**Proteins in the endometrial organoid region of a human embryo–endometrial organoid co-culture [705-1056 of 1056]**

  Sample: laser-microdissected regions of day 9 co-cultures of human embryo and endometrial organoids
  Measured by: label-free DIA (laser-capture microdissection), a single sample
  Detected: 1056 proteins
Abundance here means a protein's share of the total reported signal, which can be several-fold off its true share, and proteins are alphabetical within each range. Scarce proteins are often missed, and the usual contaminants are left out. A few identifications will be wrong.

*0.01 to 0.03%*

| gene | protein name |
| --- | --- |
| ABCE1 | ATP-binding cassette sub-family E member 1 |
| ABCF1 | ATP-binding cassette sub-family F member 1 |
| ACAA2 | 3-ketoacyl-CoA thiolase, mitochondrial |
| ADK | Adenosine kinase |
| AIMP1 | Aminoacyl tRNA synthase complex-interacting multifunctional protein 1 |
| AKR1B1 | Aldo-keto reductase family 1 member B1 |
| AKR7A2 | Aflatoxin B1 aldehyde reductase member 2 |
| ALDH18A1 | Delta-1-pyrroline-5-carboxylate synthase |
| ALDH7A1 | Alpha-aminoadipic semialdehyde dehydrogenase |
| ANKZF1 | tRNA endonuclease ANKZF1 |
| AP2A1 | AP-2 complex subunit alpha-1 |
| APCS | Serum amyloid P-component |
| API5 | Apoptosis inhibitor 5 |
| APOL2 | Apolipoprotein L2 |
| ARF3/ARF1 | ADP-ribosylation factor 3 |
| ARHGAP1 | Rho GTPase-activating protein 1 |
| ARPC1B | Actin-related protein 2/3 complex subunit 1B |
| ATAD3B | ATPase family AAA domain-containing protein 3B |
| ATP5F1C | ATP synthase F(1) complex subunit gamma, mitochondrial |
| ATP5F1D | ATP synthase F(1) complex subunit delta, mitochondrial |
| ATP5ME | ATP synthase F(0) complex subunit e, mitochondrial |
| ATP5PB | ATP synthase peripheral stalk subunit b, mitochondrial |
| ATP6V0D1 | V-type proton ATPase subunit d 1 |
| ATP6V1A | V-type proton ATPase catalytic subunit A |
| BAG3 | BAG family molecular chaperone regulator 3 |
| BCAT1 | Branched-chain-amino-acid aminotransferase, cytosolic |
| BCLAF1 | Bcl-2-associated transcription factor 1 |
| BLVRA | Biliverdin reductase A |
| BLVRB | Flavin reductase (NADPH) |
| BZW2 | eIF5-mimic protein 1 |
| C1QBP | Complement component 1 Q subcomponent-binding protein, mitochondrial |
| CAD | Multifunctional protein CAD |
| CAPG | Macrophage-capping protein |
| CARM1 | Histone-arginine methyltransferase CARM1 |
| CCAR2 | Cell cycle and apoptosis regulator protein 2 |
| CD55 | Complement decay-accelerating factor |
| CD59 | CD59 glycoprotein |
| CD9 | CD9 antigen |
| CDH1 | Cadherin-1 |
| CDK1 | Cyclin-dependent kinase 1 |
| CFH | Complement factor H |
| CHMP1B | Charged multivesicular body protein 1b |
| CHMP2A | Charged multivesicular body protein 2a |
| CKAP5 | Cytoskeleton-associated protein 5 |
| CLIC4 | Chloride intracellular channel protein 4 |
| CLINT1 | Clathrin interactor 1 |
| CLUH | Clustered mitochondria protein homolog |
| CORO1C | Coronin-1C |
| CSRP1 | Cysteine and glycine-rich protein 1 |
| CSTB | Cystatin-B |
| CSTF2 | Cleavage stimulation factor subunit 2 |
| CYB5B | Cytochrome b5 type B |
| CYB5R2 | NADH-cytochrome b5 reductase 2 |
| DDAH2 | Putative hydrolase DDAH2 |
| DDX21 | Nucleolar RNA helicase 2 |
| DDX46 | Probable ATP-dependent RNA helicase DDX46 |
| DDX47 | Probable ATP-dependent RNA helicase DDX47 |
| DDX6 | Probable ATP-dependent RNA helicase DDX6 |
| DECR1 | 2,4-dienoyl-CoA reductase [(3E)-enoyl-CoA-producing], mitochondrial |
| DEK | Protein DEK |
| DERA | Deoxyribose-phosphate aldolase |
| DIAPH1 | Protein diaphanous homolog 1 |
| DIS3 | Exosome complex exonuclease RRP44 |
| DNAJA1 | DnaJ homolog subfamily A member 1 |
| DNAJA2 | DnaJ homolog subfamily A member 2 |
| DNAJC10 | DnaJ homolog subfamily C member 10 |
| DNMT1 | DNA (cytosine-5)-methyltransferase 1 |
| DNPEP | Aspartyl aminopeptidase |
| DPM1 | Dolichol-phosphate mannosyltransferase subunit 1 |
| DPYSL2 | Dihydropyrimidinase-related protein 2 |
| DTYMK | Thymidylate kinase |
| DYNC1LI2 | Cytoplasmic dynein 1 light intermediate chain 2 |
| ECE1 | Endothelin-converting enzyme 1 |
| EFTUD2 | 116 kDa U5 small nuclear ribonucleoprotein component |
| EHD4 | EH domain-containing protein 4 |
| EIF2S3 | Eukaryotic translation initiation factor 2 subunit 3 |
| EIF3B | Eukaryotic translation initiation factor 3 subunit B |
| EIF3CL/EIF3C | Eukaryotic translation initiation factor 3 subunit C-like protein |
| EIF3D | Eukaryotic translation initiation factor 3 subunit D |
| EIF3F | Eukaryotic translation initiation factor 3 subunit F |
| EIF3G | Eukaryotic translation initiation factor 3 subunit G |
| EIF3I | Eukaryotic translation initiation factor 3 subunit I |
| EIF3J | Eukaryotic translation initiation factor 3 subunit J |
| EIF3L | Eukaryotic translation initiation factor 3 subunit L |
| EIF4A2 | Eukaryotic initiation factor 4A-II |
| EIF4G2 | Eukaryotic translation initiation factor 4 gamma 2 |
| ELOB | Elongin-B |
| ELOC | Elongin-C |
| EPPK1 | Epiplakin |
| EPS15L1 | Epidermal growth factor receptor substrate 15-like 1 |
| EPS8L1 | Epidermal growth factor receptor kinase substrate 8-like protein 1 |
| ERLIN1 | Erlin-1 |
| EXOSC4 | Exosome complex component RRP41 |
| F11R | Junctional adhesion molecule A |
| FAH | Fumarylacetoacetase |
| FAM3C | Protein FAM3C |
| FKBP3 | Peptidyl-prolyl cis-trans isomerase FKBP3 |
| FKBP4 | Peptidyl-prolyl cis-trans isomerase FKBP4 |
| FLII | Protein flightless-1 homolog |
| FUS | RNA-binding protein FUS |
| FXR1 | RNA-binding protein FXR1 |
| G3BP1 | Ras GTPase-activating protein-binding protein 1 |
| G3BP2 | Ras GTPase-activating protein-binding protein 2 |
| GAPVD1 | GTPase-activating protein and VPS9 domain-containing protein 1 |
| GBF1 | Golgi-specific brefeldin A-resistance guanine nucleotide exchange factor 1 |
| GLRX3 | Glutaredoxin-3 |
| GLUD1/GLUD2 | Glutamate dehydrogenase 1, mitochondrial |
| GNAI2 | Guanine nucleotide-binding protein G(i) subunit alpha-2 |
| GSPT1 | Eukaryotic peptide chain release factor GTP-binding subunit ERF3A |
| H1-10 | Histone H1.10 |
| H2BC26 | Histone H2B type 3-B |
| HACD3 | Very-long-chain (3R)-3-hydroxyacyl-CoA dehydratase 3 |
| HDAC2 | Histone deacetylase 2 |
| HDLBP | Vigilin |
| HEATR1 | HEAT repeat-containing protein 1 |
| HNRNPDL | Heterogeneous nuclear ribonucleoprotein D-like |
| HUWE1 | E3 ubiquitin-protein ligase HUWE1 |
| IARS2 | Isoleucine--tRNA ligase, mitochondrial |
| IDH3A | Isocitrate dehydrogenase [NAD] subunit alpha, mitochondrial |
| IGF2BP1 | Insulin-like growth factor 2 mRNA-binding protein 1 |
| IMMT | MICOS complex subunit MIC60 |
| IMPA2 | Inositol monophosphatase 2 |
| IQGAP2 | Ras GTPase-activating-like protein IQGAP2 |
| ISYNA1 | Inositol-3-phosphate synthase 1 |
| ITGA6 | Integrin alpha-6 |
| ITGB4 | Integrin beta-4 |
| JPT2 | Jupiter microtubule associated homolog 2 |
| KARS1 | Lysine--tRNA ligase |
| KIF13B | Kinesin-like protein KIF13B |
| LAMA5 | Laminin subunit alpha-5 |
| LAMB2 | Laminin subunit beta-2 |
| LAMC2 | Laminin subunit gamma-2 |
| LGALS3BP | Galectin-3-binding protein |
| LIMA1 | LIM domain and actin-binding protein 1 |
| LONP1 | Lon protease homolog, mitochondrial |
| LRBA | Lipopolysaccharide-responsive and beige-like anchor protein |
| LRPAP1 | Alpha-2-macroglobulin receptor-associated protein |
| LRRC47 | Leucine-rich repeat-containing protein 47 |
| LRRFIP1 | Leucine-rich repeat flightless-interacting protein 1 |
| LUC7L2 | Putative RNA-binding protein Luc7-like 2 |
| MACF1 | Microtubule-actin cross-linking factor 1, isoforms 1/2/3/4/5 |
| MANF | Mesencephalic astrocyte-derived neurotrophic factor |
| MAP1S | Microtubule-associated protein 1S |
| MAP2K1 | Dual specificity mitogen-activated protein kinase kinase 1 |
| MAT2A | S-adenosylmethionine synthase isoform type-2 |
| MRPL12 | Large ribosomal subunit protein bL12m |
| MRTO4 | mRNA turnover protein 4 homolog |
| MTCH2 | Mitochondrial carrier homolog 2 |
| MUC5AC | Mucin-5AC |
| MYH14 | Myosin-14 |
| MYO6 | Unconventional myosin-VI |
| NACA | Nascent polypeptide-associated complex subunit alpha, muscle-specific form |
| NAP1L4 | Nucleosome assembly protein 1-like 4 |
| NARS1 | Asparagine--tRNA ligase, cytoplasmic |
| NAT10 | RNA cytidine acetyltransferase |
| NCKAP1 | Nck-associated protein 1 |
| NCSTN | Nicastrin |
| NDUFS3 | NADH dehydrogenase [ubiquinone] iron-sulfur protein 3, mitochondrial |
| NECTIN2 | Nectin-2 |
| NNT | NAD(P) transhydrogenase, mitochondrial |
| NOMO3/NOMO1/NOMO2 | BOS complex subunit NOMO3 |
| NOP56 | Nucleolar protein 56 |
| NOP58 | Nucleolar protein 58 |
| NRAS/KRAS | GTPase NRas |
| NUDT5 | ADP-sugar pyrophosphatase |
| NUMA1 | Nuclear mitotic apparatus protein 1 |
| NUP205 | Nuclear pore complex protein Nup205 |
| NUP35 | Nucleoporin NUP35 |
| NUP98 | Nuclear pore complex protein Nup98-Nup96 |
| OGDH | 2-oxoglutarate dehydrogenase complex component E1 |
| OXSR1 | Serine/threonine-protein kinase OSR1 |
| PABPC4 | Polyadenylate-binding protein 4 |
| PABPN1 | Polyadenylate-binding protein 2 |
| PACSIN2 | Protein kinase C and casein kinase substrate in neurons protein 2 |
| PAFAH1B3 | Platelet-activating factor acetylhydrolase IB subunit alpha1 |
| PAK2 | Serine/threonine-protein kinase PAK 2 |
| PARD6B | Partitioning defective 6 homolog beta |
| PARP1 | Poly [ADP-ribose] polymerase 1 |
| PAWR | PRKC apoptosis WT1 regulator protein |
| PBDC1 | Protein PBDC1 |
| PBXIP1 | Pre-B-cell leukemia transcription factor-interacting protein 1 |
| PCMT1 | Protein-L-isoaspartate(D-aspartate) O-methyltransferase |
| PCNA | Proliferating cell nuclear antigen |
| PDCD11 | Protein RRP5 homolog |
| PDCD6 | Programmed cell death protein 6 |
| PDIA5 | Protein disulfide-isomerase A5 |
| PDXDC1 | Pyridoxal-dependent decarboxylase domain-containing protein 1 |
| PELP1 | Proline-, glutamic acid- and leucine-rich protein 1 |
| PES1 | Pescadillo homolog |
| PFAS | Phosphoribosylformylglycinamidine synthase |
| PGAM5 | Serine/threonine-protein phosphatase PGAM5, mitochondrial |
| PGRMC2 | Membrane-associated progesterone receptor component 2 |
| PICALM | Phosphatidylinositol-binding clathrin assembly protein |
| PIGR | Polymeric immunoglobulin receptor |
| PKP4 | Plakophilin-4 |
| PLOD1 | Procollagen-lysine,2-oxoglutarate 5-dioxygenase 1 |
| PLOD3 | Multifunctional procollagen lysine hydroxylase and glycosyltransferase LH3 |
| PNN | Pinin |
| PODXL | Podocalyxin |
| POLR2A | DNA-directed RNA polymerase II subunit RPB1 |
| PON1 | Serum paraoxonase/arylesterase 1 |
| PPM1B | Protein phosphatase 1B |
| PPP2R1A | Serine/threonine-protein phosphatase 2A 65 kDa regulatory subunit A alpha isoform |
| PPP4C | Serine/threonine-protein phosphatase 4 catalytic subunit |
| PRDX4 | Peroxiredoxin-4 |
| PRKAG1 | 5'-AMP-activated protein kinase subunit gamma-1 |
| PRKRA | Interferon-inducible double-stranded RNA-dependent protein kinase activator A |
| PROM1 | Prominin-1 |
| PRPF3 | U4/U6 small nuclear ribonucleoprotein Prp3 |
| PRPF8 | Pre-mRNA-processing-splicing factor 8 |
| PRRC2C | Protein PRRC2C |
| PSMC3 | 26S proteasome regulatory subunit 6A |
| PSMC6 | 26S proteasome regulatory subunit 10B |
| PSMD13 | 26S proteasome non-ATPase regulatory subunit 13 |
| PSMD6 | 26S proteasome non-ATPase regulatory subunit 6 |
| PSPC1 | Paraspeckle component 1 |
| PUF60 | Poly(U)-binding-splicing factor PUF60 |
| PYCR1 | Pyrroline-5-carboxylate reductase 1, mitochondrial |
| QPCTL | Glutaminyl-peptide cyclotransferase-like protein |
| RAB10 | Ras-related protein Rab-10 |
| RAC1 | Ras-related C3 botulinum toxin substrate 1 |
| RANBP2 | E3 SUMO-protein ligase RanBP2 |
| RANGAP1 | Ran GTPase-activating protein 1 |
| RAP2C | Ras-related protein Rap-2c |
| RBM4B/RBM4 | RNA-binding protein 4B |
| RBM8A | RNA-binding protein 8A |
| RDX | Radixin |
| RNPEP | Aminopeptidase B |
| RPL10A | Large ribosomal subunit protein uL1 |
| RPL32 | Large ribosomal subunit protein eL32 |
| RPL35 | Large ribosomal subunit protein uL29 |
| RPL36A/RPL36AL | Large ribosomal subunit protein eL42 |
| RPL37A | Large ribosomal subunit protein eL43 |
| RSL1D1 | Ribosomal L1 domain-containing protein 1 |
| RTCB | RNA-splicing ligase RtcB homolog |
| RTN3 | Reticulon-3 |
| RTRAF | RNA transcription, translation and transport factor protein |
| S100A16 | Protein S100-A16 |
| SARS1 | Serine--tRNA ligase, cytoplasmic |
| SART3 | Spliceosome associated factor 3, U4/U6 recycling protein |
| SCP2 | Sterol carrier protein 2 |
| SDHA | Succinate dehydrogenase [ubiquinone] flavoprotein subunit, mitochondrial |
| SEC23B | Protein transport protein Sec23B |
| SEC24C | Protein transport protein Sec24C |
| SEC31A | Protein transport protein Sec31A |
| SEC61A1 | Protein transport protein Sec61 subunit alpha isoform 1 |
| SEC63 | Translocation protein SEC63 homolog |
| SEPTIN11 | Septin-11 |
| SEPTIN2 | Septin-2 |
| SERPING1 | Plasma protease C1 inhibitor |
| SF3A1 | Splicing factor 3A subunit 1 |
| SF3B3 | Splicing factor 3B subunit 3 |
| SFXN1 | Sideroflexin-1 |
| SGPL1 | Sphingosine-1-phosphate lyase 1 |
| SHMT1 | Serine hydroxymethyltransferase, cytosolic |
| SLC16A3 | Monocarboxylate transporter 4 |
| SLC25A6 | ADP/ATP translocase 3 |
| SLC7A5 | Large neutral amino acids transporter small subunit 1 |
| SMARCA5/SMARCA1 | SWI/SNF-related matrix-associated actin-dependent regulator of chromatin subfamily A member 5 |
| SMARCC1 | SWI/SNF complex subunit SMARCC1 |
| SNRNP200 | U5 small nuclear ribonucleoprotein 200 kDa helicase |
| SNRPD1 | Small nuclear ribonucleoprotein Sm D1 |
| SNU13 | NHP2-like protein 1 |
| SNX5 | Sorting nexin-5 |
| SNX6 | Sorting nexin-6 |
| SON | Protein SON |
| SPAG9 | C-Jun-amino-terminal kinase-interacting protein 4 |
| SPCS2 | Signal peptidase complex subunit 2 |
| SRM | Spermidine synthase |
| SRP54 | Signal recognition particle subunit SRP54 |
| SRP72 | Signal recognition particle subunit SRP72 |
| SRPRA | Signal recognition particle receptor subunit alpha |
| SRPRB | Signal recognition particle receptor subunit beta |
| SSRP1 | FACT complex subunit SSRP1 |
| STAU1 | Double-stranded RNA-binding protein Staufen homolog 1 |
| STK24 | Serine/threonine-protein kinase 24 |
| STOML2 | Stomatin-like protein 2, mitochondrial |
| STS | Steryl-sulfatase |
| SUGT1 | Protein SGT1 homolog |
| TARDBP | TAR DNA-binding protein 43 |
| TBL2 | Transducin beta-like protein 2 |
| TCERG1 | Transcription elongation regulator 1 |
| TCOF1 | Treacle protein |
| TJP2 | Tight junction protein 2 |
| TKFC | Triokinase/FMN cyclase |
| TMED7 | Transmembrane emp24 domain-containing protein 7 |
| TMOD3 | Tropomodulin-3 |
| TMX1 | Thioredoxin-related transmembrane protein 1 |
| TNFAIP2 | Tumor necrosis factor alpha-induced protein 2 |
| TNKS1BP1 | 182 kDa tankyrase-1-binding protein |
| TNPO1 | Transportin-1 |
| TOP2B | DNA topoisomerase 2-beta |
| TOR1AIP1 | Torsin-1A-interacting protein 1 |
| TPD52 | Tumor protein D52 |
| TPR | Nucleoprotein TPR |
| TRMT112 | Multifunctional methyltransferase subunit TRM112-like protein |
| UBE2I | SUMO-conjugating enzyme UBC9 |
| UBR4 | E3 ubiquitin-protein ligase UBR4 |
| UFL1 | E3 UFM1-protein ligase 1 |
| UGGT1 | UDP-glucose:glycoprotein glucosyltransferase 1 |
| UGP2 | UTP--glucose-1-phosphate uridylyltransferase |
| UQCRFS1P1/UQCRFS1 | Putative cytochrome b-c1 complex subunit Rieske-like protein 1 |
| USP14 | Ubiquitin carboxyl-terminal hydrolase 14 |
| USP5 | Ubiquitin carboxyl-terminal hydrolase 5 |
| USP9X | Ubiquitin carboxyl-terminal hydrolase 9X |
| VDAC3 | Non-selective voltage-gated ion channel VDAC3 |
| VPS29 | Vacuolar protein sorting-associated protein 29 |
| VPS4A | Vacuolar protein sorting-associated protein 4A |
| WDR18 | WD repeat-containing protein 18 |
| WDR77 | Methylosome protein WDR77 |
| WFS1 | Wolframin |
| XPNPEP1 | Xaa-Pro aminopeptidase 1 |
| XPO1 | Exportin-1 |
| XRN2 | 5'-3' exoribonuclease 2 |

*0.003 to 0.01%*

| gene | description |
| --- | --- |
| AGL | Glycogen debranching enzyme |
| ANXA6 | Annexin A6 |
| ARFGAP1 | ADP-ribosylation factor GTPase-activating protein 1 |
| CAB39 | Calcium-binding protein 39 |
| CNOT1 | CCR4-NOT transcription complex subunit 1 |
| COLGALT1 | Procollagen galactosyltransferase 1 |
| CTNNB1 | Catenin beta-1 |
| CYC1 | Cytochrome c1, heme protein, mitochondrial |
| DDX23 | Probable ATP-dependent RNA helicase DDX23 |
| EIF2A | Eukaryotic translation initiation factor 2A |
| EIF5 | Eukaryotic translation initiation factor 5 |
| EIF5B | Eukaryotic translation initiation factor 5B |
| FTL | Ferritin light chain |
| GEMIN5 | Gem-associated protein 5 |
| GOLGA2 | Golgin subfamily A member 2 |
| HEXIM1 | Protein HEXIM1 |
| HPCAL1 | Hippocalcin-like protein 1 |
| ITGA2 | Integrin alpha-2 |
| ITGAV | Integrin alpha-V |
| KLC1 | Kinesin light chain 1 |
| LPCAT1 | Lysophosphatidylcholine acyltransferase 1 |
| MFSD10 | Major facilitator superfamily domain-containing protein 10 |
| MYO1B | Unconventional myosin-Ib |
| NAA50 | N-alpha-acetyltransferase 50 |
| NAP1L1 | Nucleosome assembly protein 1-like 1 |
| NUP153 | Nuclear pore complex protein Nup153 |
| PLAA | Phospholipase A-2-activating protein |
| PPM1G | Protein phosphatase 1G |
| PPP1CB | Serine/threonine-protein phosphatase PP1-beta catalytic subunit |
| PSMD8 | 26S proteasome non-ATPase regulatory subunit 8 |
| PTPRF | Receptor-type tyrosine-protein phosphatase F |
| RPS17 | Small ribosomal subunit protein eS17 |
| SF1 | Splicing factor 1 |
| SRRM1 | Serine/arginine repetitive matrix protein 1 |
| STUB1 | E3 ubiquitin-protein ligase CHIP |
| SYAP1 | Synapse-associated protein 1 |
| TUBB3 | Tubulin beta-3 chain |
| USP10 | Ubiquitin carboxyl-terminal hydrolase 10 |